== AFG3L2 AAA domain-containing protein in Macaca fascicularis ==

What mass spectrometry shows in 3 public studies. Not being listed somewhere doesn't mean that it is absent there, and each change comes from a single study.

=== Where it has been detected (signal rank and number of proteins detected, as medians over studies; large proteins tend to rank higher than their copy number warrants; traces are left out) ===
sperm | #630 of 1500 (1 study)
liver | #1300 of 4300 (1 study)

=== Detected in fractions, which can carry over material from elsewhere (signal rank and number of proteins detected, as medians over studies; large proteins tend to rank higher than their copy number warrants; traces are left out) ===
cerebral cortex, synaptosomes | #590 of 7900 (1 study)